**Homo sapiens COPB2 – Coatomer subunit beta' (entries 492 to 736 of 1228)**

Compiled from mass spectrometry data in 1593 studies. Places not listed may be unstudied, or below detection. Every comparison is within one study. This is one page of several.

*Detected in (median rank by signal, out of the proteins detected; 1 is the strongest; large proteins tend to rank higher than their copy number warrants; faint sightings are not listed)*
- SiHa cells: rank 310 of 1400 (1 study)
- HEK293T cells: rank 590 of 5100 (48 studies, middle half 460 to 820)
- IGROV1 cells: rank 600 of 5200 (1 study)
- hESC-derived organoids: rank 700 of 7200 (1 study)
- craniopharyngioma: rank 500 of 3600 (1 study)
- liver metastasis: rank 700 of 7000 (1 study)
- Flp-In 293 cells: rank 730 of 7700 (1 study)
- melanoma: rank 720 of 7300 (3 studies, 420 to 1000)
- proximal colon: rank 330 of 1600 (1 study)
- SK-N-SH cells: rank 480 of 3300 (1 study)
- skull bone marrow: rank 560 of 4300 (1 study)
- liver microtissues: rank 310 of 1300 (1 study)
- colon organoids: rank 490 of 3300 (3 studies, 240 to 890)
- exocrine pancreas parenchyma: rank 420 of 2500 (1 study)
- MelJuSo cells: rank 610 of 5000 (2 studies, 440 to 770)
- PLB-985 cells: rank 660 of 5900 (1 study)
- SK-N-SH cells (Homo sapiens with Severe acute respiratory syndrome coronavirus 2): rank 580 of 4600 (1 study)
- CD34+ hematopoietic stem/progenitor cells: rank 720 of 7000 (1 study)
- iPSC-derived microglia: rank 590 of 4800 (4 studies, 230 to 1000)
- fibroblastic foci: rank 380 of 2000 (2 studies, 370 to 400)
- KARPAS-45 cells: rank 500 of 3400 (1 study)
- THP-1 cells (Homo sapiens with Mycobacterium marinum): rank 480 of 3100 (1 study)
- HEK293 cells: rank 630 of 5400 (53 studies, middle half 490 to 830)
- ascending colon: rank 410 of 2300 (1 study)
- EA.hy926 cells: rank 770 of 7900 (2 studies, 720 to 820)
- monocyte-derived mature dendritic cells (Homo sapiens with Human alphaherpesvirus 1): rank 540 of 3900 (1 study)
- LN-229 cells: rank 460 of 2900 (1 study)
- colorectal tumor: rank 550 of 4000 (5 studies, 340 to 770)
- jejunal enteroids: rank 710 of 6700 (1 study)
- A549 cells (Homo sapiens with Severe acute respiratory syndrome coronavirus 2): rank 560 of 4100 (4 studies, 300 to 1100)
- N/TERT-1 keratinocytes: rank 720 of 6900 (1 study)
- monocytes: rank 470 of 2900 (4 studies, 410 to 1200)
- germinal vesicle oocytes: rank 680 of 6000 (1 study)
- HT-1080 cells: rank 620 of 5000 (5 studies, 220 to 960)
- JeKo-1 cells: rank 660 of 5500 (1 study)
- CHME3 cells: rank 540 of 3800 (1 study)
- monocyte-derived mature dendritic cells: rank 550 of 3900 (1 study)
- hepatic progenitor cells: rank 520 of 3400 (1 study)
- pelvis bone marrow: rank 660 of 5500 (1 study)
- MOLM-13 cells: rank 620 of 4800 (4 studies, 430 to 1000)
- Ewing sarcoma xenograft tumors (Homo sapiens with Mus musculus): rank 670 of 5600 (1 study)
- gastric tumor stroma: rank 360 of 1500 (1 study)
- upper respiratory tract swabs (Homo sapiens with Severe acute respiratory syndrome coronavirus 2): rank 310 of 1200 (1 study)
- pancreatic stroma: rank 400 of 2000 (1 study)
- placental villi: rank 510 of 3200 (1 study)
- iPSC-derived macrophages: rank 610 of 4500 (4 studies, 500 to 1000)
- bile duct: rank 620 of 4600 (1 study)
- head and neck squamous cell carcinoma tumor: rank 870 of 9200 (1 study)
- epidermis: rank 410 of 2100 (4 studies, 240 to 600)
- CD8+ T cell clones: rank 490 of 2800 (1 study)
- terminal ileum: rank 360 of 1500 (1 study)
- WaGa cells (Homo sapiens with Merkel cell polyomavirus): rank 590 of 4200 (1 study)
- P12-ICHIKAWA cells: rank 530 of 3300 (1 study)
- naive pluripotent stem cells: rank 600 of 4300 (1 study)
- H1792 cells: rank 500 of 2900 (1 study)
- glioma stem cells: rank 770 of 7000 (3 studies, 680 to 980)
- low-grade serous ovarian carcinoma cell lines: rank 690 of 5500 (1 study)
- placental villi (Homo sapiens with Zika virus): rank 530 of 3200 (1 study)
- HaCaT cells: rank 580 of 3900 (7 studies, 120 to 760)
- 3D bone model: rank 540 of 3300 (1 study)
- AC16 cells: rank 750 of 6500 (2 studies, 660 to 840)
- prostate cancer cells: rank 630 of 4500 (4 studies, 340 to 710)
- OECM-1 cells: rank 760 of 6700 (1 study)
- MCF10A cells: rank 550 of 3400 (11 studies, middle half 430 to 770)
- jejunal mucosa: rank 750 of 6400 (1 study)
- MEG-01 cells: rank 800 of 7300 (2 studies, 590 to 1000)
- SW620 cells: rank 670 of 5000 (6 studies, 290 to 1000)
- chronic lymphocytic leukemia cells: rank 580 of 3800 (3 studies, 500 to 1200)
- QH cells: rank 560 of 3500 (1 study)
- MNT-1 cells: rank 720 of 5800 (2 studies, 440 to 990)
- H4 neuroglioma cells: rank 560 of 3500 (1 study)
- MDA-MB-415 cells: rank 610 of 4000 (1 study)
- monocyte-derived macrophages: rank 600 of 3900 (10 studies, middle half 350 to 850)
- KM12C cells: rank 790 of 6800 (1 study)
- T cells: rank 590 of 3700 (7 studies, 430 to 820)
- bone marrow leukemic blasts: rank 450 of 2200 (1 study)
- glioblastoma: rank 580 of 3600 (7 studies, 180 to 1600)
- HPDE cells: rank 490 of 2500 (1 study)
- liver spheroids: rank 590 of 3700 (2 studies, 390 to 790)
- Burkitt lymphoma tumor: rank 680 of 4900 (1 study)
- SEM cells: rank 880 of 8100 (1 study)
- naive B cells: rank 560 of 3300 (2 studies, 510 to 620)
- microglia: rank 840 of 7200 (1 study)
- HSMM-C3 cells: rank 630 of 4100 (1 study)
- neutrophils: rank 530 of 2900 (5 studies, 460 to 1600)
- skin mast cells: rank 530 of 2900 (1 study)
- HEK293 Flp-In cells: rank 910 of 8400 (1 study)
- synovial fibroblasts: rank 630 of 4100 (2 studies, 440 to 830)
- hematopoietic stem cells: rank 590 of 3500 (1 study)
- Jurkat cells: rank 750 of 5600 (19 studies, middle half 500 to 880)
- thoracic aorta: rank 820 of 6800 (1 study)
- Caki-2 cells: rank 460 of 2100 (2 studies, 340 to 570)
- coronary artery endothelial cells: rank 630 of 3900 (4 studies, 140 to 680)
- blood neutrophils: rank 590 of 3500 (10 studies, middle half 490 to 670)
- Ramos cells: rank 680 of 4500 (5 studies, 120 to 920)
- cultured adipocytes: rank 780 of 6000 (1 study)
- platelets: rank 570 of 3100 (7 studies, 370 to 950)
- testicular peritubular cells: rank 510 of 2600 (2 studies, 480 to 550)
- iPSC-derived neurons: rank 840 of 6800 (6 studies, 520 to 1300)
- cortical plate: rank 520 of 2600 (1 study)
- pancreatic stellate cells: rank 520 of 2600 (2 studies, 350 to 690)
- B-ALL cells: rank 440 of 1800 (1 study)
- stem cell-derived cardiomyocyte aggregates: rank 640 of 4000 (1 study)
- 92-1 cells: rank 560 of 2900 (1 study)
- KM12SM cells: rank 840 of 6700 (1 study)
- OVCAR-8 cells: rank 800 of 6000 (3 studies, 260 to 910)
- HPAC cells: rank 500 of 2400 (3 studies, 450 to 600)
- adipose tissue mast cells: rank 560 of 3000 (1 study)
- iPSC-derived dopaminergic neurons: rank 970 of 8800 (1 study)
- MIA PaCa-2 cells: rank 740 of 5100 (13 studies, middle half 400 to 980)
- B cells: rank 560 of 2900 (3 studies, 300 to 1400)
- MUTZ-3 cells: rank 670 of 4200 (1 study)
- Flp-In T-REx 293 cells: rank 950 of 8300 (1 study)
- teratoma: rank 610 of 3400 (1 study)
- vertebra: rank 790 of 5700 (1 study)
- paraganglioma: rank 610 of 3500 (1 study)
- prostate: rank 530 of 2500 (3 studies, 120 to 930)
- EGI-1 cells: rank 810 of 5800 (1 study)
- SCC61 cells: rank 610 of 3300 (1 study)
- BJ fibroblasts: rank 530 of 2500 (1 study)
- BE(2)-C cells: rank 790 of 5400 (2 studies, 680 to 900)
- 143B cells: rank 720 of 4500 (1 study)
- glioblastoma stem cells: rank 580 of 2900 (2 studies, 320 to 830)
- dermis: rank 540 of 2500 (2 studies, 250 to 820)
- hepatocytes: rank 640 of 3500 (7 studies, 400 to 1200)
- liver: rank 740 of 4700 (21 studies, middle half 560 to 860)
- C1R cells: rank 510 of 2200 (1 study)
- 451Lu cells: rank 680 of 4000 (1 study)
- AML cells: rank 830 of 5800 (4 studies, 230 to 1000)
- neural stem cell spheroids: rank 560 of 2600 (1 study)
- Expi293F cells: rank 640 of 3400 (1 study)
- RS4;11 cells: rank 840 of 5800 (1 study)
- frontal lobe: rank 600 of 3000 (1 study)
- skin dermal-epidermal junction: rank 330 of 920 (1 study)
- triple-negative breast cancer cells: rank 520 of 2300 (1 study)
- T-ALL cells: rank 760 of 4800 (2 studies, 580 to 950)
- ventricular zone: rank 560 of 2600 (1 study)
- NLF cells: rank 660 of 3600 (1 study)
- pancreatic ductal adenocarcinoma cells: rank 420 of 1400 (1 study)
- HCA2 fibroblasts: rank 490 of 2000 (1 study)
- ERα-CALUX cells: rank 770 of 4700 (1 study)
- HFF cells infected with parasites (Toxoplasma gondii with Homo sapiens): rank 710 of 4000 (1 study)
- iPSC-derived midbrain dopaminergic neurons: rank 930 of 6800 (2 studies, 500 to 1400)
- NBL-S cells: rank 700 of 3900 (1 study)
- breast: rank 580 of 2600 (5 studies, 510 to 1100)
- NT2 cells: rank 880 of 6100 (2 studies, 710 to 1100)
- chorionic villi: rank 380 of 1100 (2 studies, 350 to 420)
- CD4+ CAR-T cells: rank 810 of 5100 (1 study)
- brown adipocytes: rank 630 of 3100 (1 study)
- dentate gyrus: rank 800 of 4900 (1 study)
- iPSC-derived astrocytes: rank 950 of 6800 (4 studies, 420 to 3000)
- skin: rank 570 of 2400 (12 studies, middle half 460 to 650)
- JSQ-3 cells: rank 660 of 3300 (1 study)
- KGN cells: rank 740 of 4100 (3 studies, 250 to 840)
- RH36 cells: rank 750 of 4300 (1 study)
- Mast97 cells: rank 1100 of 8700 (1 study)
- NCI-H2030 cells: rank 870 of 5600 (2 studies, 790 to 950)
- SNU-475 cells: rank 370 of 1000 (1 study)
- tumor interstitial fluid: rank 550 of 2200 (1 study)
- double-positive cells: rank 890 of 5800 (1 study)
- HFF-1 cells (Homo sapiens with Monkeypox virus): rank 640 of 3000 (1 study)
- MKL-1 cells (Homo sapiens with Merkel cell polyomavirus): rank 740 of 3900 (1 study)
- DLD-1 cells: rank 720 of 3800 (9 studies, middle half 520 to 750)
- primary hepatocytes: rank 830 of 4900 (3 studies, 560 to 1000)
- neurons: rank 890 of 5800 (1 study)
- epidermis of skin equivalent: rank 710 of 3700 (1 study)
- intermediate monocytes: rank 760 of 4100 (1 study)
- BEAS-2B cells: rank 850 of 5100 (2 studies, 630 to 1100)
- tumor-associated macrophages: rank 820 of 4700 (2 studies, 350 to 1300)
- skin tumor: rank 970 of 6500 (1 study)
- sperm: rank 760 of 4000 (7 studies, 200 to 1500)
- stem cell-derived islets: rank 830 of 4700 (1 study)
- lung alveoli: rank 500 of 1700 (1 study)
- leukemic stem/progenitor cells: rank 1100 of 7800 (1 study)
- HCC1937 cells: rank 780 of 4100 (1 study)
- ChiPS4 cells: rank 760 of 3900 (1 study)
- MKN45 cells: rank 610 of 2400 (1 study)
- WM-266-4 cells: rank 610 of 2500 (1 study)
- NUGC-4 cells: rank 600 of 2300 (1 study)
- CA1 region of hippocampus: rank 900 of 5300 (1 study)
- C3A cells: rank 730 of 3400 (1 study)
- MAST109 cells: rank 1200 of 8700 (1 study)
- hippocampal graft (Homo sapiens with Mus musculus): rank 1100 of 7600 (1 study)
- HMEC-1 cells: rank 720 of 3300 (1 study)
- brainstem organoids: rank 690 of 3000 (1 study)
- NCI-H23 cells: rank 930 of 5400 (2 studies, 920 to 950)
- BT40 cells: rank 870 of 4600 (1 study)
- Huh-7 Lunet cells: rank 670 of 2700 (1 study)
- sonicate fluid: rank 670 of 2700 (1 study)
- cortical neurons: rank 600 of 2200 (1 study)
- HEL cells: rank 960 of 5500 (1 study)
- meningioma: rank 520 of 1600 (2 studies, 480 to 550)
- HFE145 cells: rank 640 of 2400 (1 study)
- SQ20B cells: rank 740 of 3200 (1 study)
- PeTa cells: rank 790 of 3700 (1 study)
- bone marrow: rank 810 of 3800 (2 studies, 470 to 1100)
- umbilical cord blood: rank 610 of 2200 (1 study)
- HCC38 cells: rank 410 of 960 (1 study)
- SNU-387 cells: rank 1000 of 6300 (2 studies, 760 to 1300)
- SCC-25 cells: rank 760 of 3300 (1 study)
- mature scar: rank 500 of 1400 (1 study)
- epithelial cells: rank 710 of 2900 (1 study)
- skin organoid epidermis: rank 1100 of 7100 (1 study)
- placenta: rank 530 of 1600 (3 studies, 250 to 570)
- SUP-T1 cells: rank 700 of 2700 (2 studies, 450 to 950)
- oral squamous cell carcinoma: rank 910 of 4600 (1 study)
- urinary bladder: rank 750 of 3100 (2 studies, 610 to 880)
- cardiac microtissue: rank 780 of 3300 (1 study)
- olfactory mucosa: rank 780 of 3300 (1 study)
- intrahepatic cholangiocarcinoma cell lines: rank 700 of 2700 (1 study)
- mobilized peripheral blood CD34+ cells: rank 1200 of 8300 (1 study)
- H460 cells: rank 940 of 4800 (2 studies, 550 to 1300)
- imBMEP-A cells: rank 810 of 3500 (1 study)
- ileal surface epithelium: rank 440 of 1100 (1 study)
- endometrium: rank 860 of 4000 (1 study)
- pluripotent stem cell-derived neurons: rank 880 of 4100 (1 study)
- adrenal gland: rank 1100 of 6300 (3 studies, 750 to 1300)
- iPSC-derived cardiomyocyte differentiation culture: rank 920 of 4400 (1 study)
- interventricular septum: rank 1000 of 5400 (1 study)
- gingival crevicular fluid (Homo sapiens with microbial community): rank 690 of 2500 (1 study)
- OCI cells: rank 750 of 2900 (1 study)
- LGG275 astrocytoma cells: rank 1000 of 5300 (1 study)
- SeAx cells: rank 830 of 3500 (1 study)
- tubulointerstitium: rank 510 of 1300 (1 study)
- epidermal keratinocytes: rank 770 of 2900 (3 studies, 560 to 960)
- ReN-derived astrocytes: rank 680 of 2300 (1 study)
- A549-ACE2 cells (Homo sapiens with Severe acute respiratory syndrome-related coronavirus): rank 1100 of 5700 (1 study)
- CD8+ T cells: rank 690 of 2400 (4 studies, 540 to 870)
- telencephalic organoids: rank 1100 of 5900 (1 study)
- gingiva: rank 550 of 1400 (1 study)
- iPSC-derived skeletal muscle cells: rank 490 of 1200 (1 study)
- SF188 cells: rank 760 of 2800 (1 study)
- kidney: rank 800 of 3100 (8 studies, middle half 660 to 1200)
- cartilage: rank 360 of 620 (1 study)
- subcutaneous adipose tissue: rank 920 of 3900 (3 studies, 730 to 1400)
- SK-MEL-239 cells: rank 1000 of 4700 (1 study)
- KCNR cells: rank 1400 of 8700 (1 study)
- brain organoids (Homo sapiens with Oropouche virus): rank 1100 of 5200 (1 study)
- right atrium: rank 1100 of 5200 (2 studies, 950 to 1200)
- patient-derived glioblastoma cells: rank 970 of 4100 (1 study)
- hepatocyte spheroids: rank 860 of 3200 (3 studies, 560 to 1000)
- temporal cortex: rank 1100 of 4800 (2 studies, 910 to 1200)
- mitral valve: rank 840 of 3000 (1 study)
- lymph node: rank 690 of 2000 (1 study)
- lymph node perfusate: rank 590 of 1500 (1 study)